**ASA2, Mitochondrial F1F0 ATP synthase associated 45.5 kDa protein in Chlamydomonas reinhardtii**

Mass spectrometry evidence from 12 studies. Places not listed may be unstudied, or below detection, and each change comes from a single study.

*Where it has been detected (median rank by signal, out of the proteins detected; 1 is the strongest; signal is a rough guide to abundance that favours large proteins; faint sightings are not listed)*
• cultured cells; rank 150 of 1900 (10 studies, middle half 110 to 250)

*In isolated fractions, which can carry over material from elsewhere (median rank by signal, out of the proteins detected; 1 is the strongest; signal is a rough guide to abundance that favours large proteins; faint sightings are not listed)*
• cultured cells, mitochondria; rank 15 of 600 (1 study)
• cultured cells, thylakoid membranes; rank 40 of 1300 (1 study)
• chloroplasts, thylakoid membranes; rank 59 of 380 (1 study)